== Lipids detected in wild-type mouse skeletal muscle by positive-mode LC-MS/MS (1 to 303 of 607) ==

Skeletal muscle from young adult male wild-type C57BL/6J mice was analysed by reversed-phase LC-MS/MS in positive ion mode, with annotation in MS-DIAL. Positive mode detects phosphatidylcholines, triacylglycerols, diacylglycerols and acylcarnitines well. These animals served as controls for a Fads2 (delta-6 desaturase) knockout.

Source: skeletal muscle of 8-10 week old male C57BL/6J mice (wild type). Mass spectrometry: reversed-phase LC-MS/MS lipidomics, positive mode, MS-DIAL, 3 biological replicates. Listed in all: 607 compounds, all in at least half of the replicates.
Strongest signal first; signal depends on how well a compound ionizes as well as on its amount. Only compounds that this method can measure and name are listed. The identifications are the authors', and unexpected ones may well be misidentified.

PC 16:0_22:6; PC 16:0_20:4; PC 16:0_18:1; PC 16:0_18:2; TG 16:0_18:1_18:2; PC 18:0_22:6; TG 16:1_18:1_18:2; PC 16:0_22:5; PE 18:0_22:6; TG 16:0_16:1_18:1; TG 16:0_18:1_18:1; PC 18:2_22:6; TG 18:1_18:1_18:2; PC 16:0_16:0; TG 18:1_18:2_18:2; TG 16:0_16:1_18:2; TG 16:0_16:0_18:1; PC 18:1_22:6; TG 18:1_18:1_18:1; PC 18:0_20:4; PE 16:0_22:6; PC 16:0_16:1; TG 18:1_18:2_18:3; PC 18:0_18:2; PC 16:1_22:6; TG 14:0_16:0_18:2; PE 18:1_22:6; CAR 16:0; CAR 18:1.
TG 14:0_16:0_18:1; TG 16:1_18:2_18:2; LPC 16:0; PI 38:4; PC 18:1_18:2; CAR 18:2; PE P-16:0/22:6; TG 14:0_16:0_18:0; PC 16:0_20:3; TG 16:1_16:1_18:2; PE 18:2_22:6; SM 18:1;O2/18:0; PC 14:0_16:0; PC 18:2_18:2; TG 16:0_18:1_20:1; PC 16:1_22:5; PC 16:0_20:5; PC O-38:7; TG 16:0_18:0_18:1; TG 18:1_20:1_18:2; TG 14:0_16:1_18:2; SM 18:1;O2/16:0; PE 18:0_20:4; PC 14:0_22:6; TG 16:0_18:2_22:6; PC 16:0_18:3; PS 18:0_22:6; TG 16:0_18:0_20:4; TG 16:0_18:1_20:4.
LPC 18:0; PC 18:0_22:5; CAR 18:0; TG 20:1_18:2_18:2; PC 18:0_18:1; TG 16:0_18:0_16:1; TG 18:1_18:1_20:1; PC 17:0_22:6; PI 40:6; PE 22:5_22:6; PC 15:0_22:6; TG 12:0_16:0_18:1; TG 12:0_16:0_18:2; TG 16:0_18:0_18:2; TG 16:0_18:1_22:6; TG 18:1_16:2_18:2; PC 14:0_18:2; PC 16:1_18:2; PC O-38:6; PC 34:1; PE P-18:1/22:6; PE P-18:0/22:6; TG 16:0_18:0_20:3; TG 16:0_16:0_18:0; CAR 16:1; TG 16:0_16:0_22:6; TG 16:0_17:1_18:1; TG 14:1_16:1_20:2; TG 14:0_16:0_16:0.
PG 16:0_18:1; TG 17:0_18:1_18:2; TG 18:1_18:2_18:4; DG 16:0_16:0; PC 38:3; PE 16:0_22:5; CAR 14:0; TG 15:0_18:1_18:2; TG 16:0_18:2_22:5; PC 38:6; CAR 20:2; PC 40:8; PC 20:4_22:6; PE 18:0_18:2; PC 40:6; PC 16:0_17:1; PE P-16:0/22:5; SM 42:1;O2; PC 18:2_22:5; PC 34:4; TG 18:1_18:2_22:6; LPE 18:0; PC O-36:5; CAR 20:1; PC 17:1_22:6; SM 18:1;O2/24:1; TG 16:1_18:2_18:3; PE P-16:0/20:4; PI 38:3.
PC 18:1_22:5; PE 18:0_22:5; PC 34:0; PC 32:0; PC 15:0_16:0; PC O-44:1; TG 16:0_18:1_19:1; TG 16:0_18:1_22:5; PC 34:2; PI 40:5; PI 38:5; Cer 18:1;O2/18:0; PE 16:0_20:4; CAR 16:2; PS 18:0_18:1; TG 17:1_18:1_18:2; LPC 18:2; PC 18:3_22:6; DG 16:0_18:1; TG 15:0_16:0_18:1; TG 12:0_18:2_18:2; TG 16:0_17:0_18:1; TG 16:1_18:2_22:6; PI 34:0; TG 14:0_18:2_18:3; PE 16:1_22:6; LPC 22:6; TG 18:0_18:2_22:6; PC 22:5_22:6.
TG 18:1_22:1_18:2; TG 16:1_17:1_18:2; PC 35:1; PC 18:0_20:3; PC 22:6_22:6; PC 32:1; PC 17:1_20:4; TG 18:1_18:3_22:6; PC 15:0_18:2; PC 35:4; PE 44:10; TG 14:0_16:0_16:1; TG 18:1_18:2_22:5; PC 37:4; CL 36:3_36:4; PE P-16:0/18:1; LPC 18:1; Cer 18:1;O2/24:1; PC 38:5; LPE 16:0; HexCer 18:1;O2/24:0;O; TG 15:0_16:1_18:2; PC O-34:1; PE 18:2_20:4; PC 36:1; TG 18:0_18:1_20:1; DG 16:0_18:2; DG 16:0_22:6; PE 16:0_18:2.
PE 17:0_22:6; TG 12:0_14:0_18:1; PC 30:0; PI 38:6; PC 36:4; PI 36:2; PC 37:6; PI 34:1; PC 35:2; TG 18:1_19:1_18:2; CL 36:4_36:4; PC 36:5; TG 15:0_16:0_16:1; PE 18:1_18:2; PC 38:7; CAR 14:1; PC 39:5; PC 40:5; HexCer 18:1;O2/24:0; PS 18:0_22:5; PE 40:5; TG 16:1_18:2_20:5; PI 36:4; CAR 18:3; PE P-18:2/22:6; PS 18:0_20:4; TG 16:0_18:0_20:1; TG 17:0_18:1_22:6; PC 38:4.
PC O-32:1; DG 18:1_18:2; PC 41:6; PC 33:0; TG 10:0_12:0_18:2; PG 16:0_18:2; PS 22:5_22:6; PE 16:0_18:1; TG 18:1_17:2_18:2; PC 36:2; PC O-40:10; CoQ9; Cer 18:1;O2/24:0; PC 14:0_16:1; TG 19:0_18:1_18:2; CL 36:3_36:3; PE 40:6; PE 19:0_22:6; TG 18:0_18:1_22:6; LPE 22:6; TG 18:1_18:2_22:4; PE P-18:0/22:5; TG 12:0_14:0_18:2; DG 16:0_18:0; SM 42:3;O2; PE 42:9; TG 17:1_18:1_22:6; CL 36:4_40:8; PE 20:1_22:6.
SM 18:1;O2/22:0; SM 36:2;O2; PE 40:4; CL 36:3_40:8; CAR 22:5; CL 36:4_38:5; PE P-18:1/18:1; TG 16:0_17:0_22:6; SM 18:1;O2/23:0; PC O-34:3; PC 38:8; PI 34:2; PC O-44:2; TG 20:1_18:2_20:2; CAR 12:0; PE 18:0_18:1; PE P-18:0/18:1; PC 38:2; PE 18:5_24:5; SM 34:1;O2; PC 42:7; TG 14:0_16:0_17:0; PE O-40:10; LPE 18:1; TG 16:0_17:1_22:6; PC O-40:9; CAR 22:6; TG 14:0_15:0_18:2; PE P-18:0/20:4.
SM 42:2;O2; PS 38:6; PC 17:1_18:2; PC 24:0_18:1; Cer 18:1;O2/23:0; PC 39:6; TG 12:0_16:0_16:1; DG 16:0_20:1; LPC 20:4; PE P-18:1/22:5; PE 18:5_24:6; SM 34:0;O2; PC O-32:0; PE 38:4; PI 40:7; PE 22:1_22:6; TG 18:1_18:1_22:1; CAR 20:3; DG 14:0_16:0; PC O-45:3; PE 40:9; TG 16:0_20:3_20:3; TG 10:0_12:0_18:1; PC 31:1; DG 18:2_18:2; PC 32:2; PS 40:7; CE 18:2; PG 16:0_16:0.
TG 18:2_18:2_22:6; CAR 20:4; TG 18:0_18:1_22:5; SM 38:1;O2; PC 33:3; PC O-40:7; DG 16:0_22:5; CAR 20:5; CAR 8:0; TG 18:1_18:1_19:1; PC 35:0; TG 15:0_16:0_18:0; DG 16:0_16:1.

PC 16:0_22:6 stands out at the top, in line with the high docosahexaenoate content of muscle membranes. Triacylglycerols are abundant; some likely come from fat between and within fibres as well as from muscle cells themselves. Long-chain acylcarnitines such as CAR 16:0 and CAR 18:1 rank high, reflecting active fatty acid oxidation in muscle.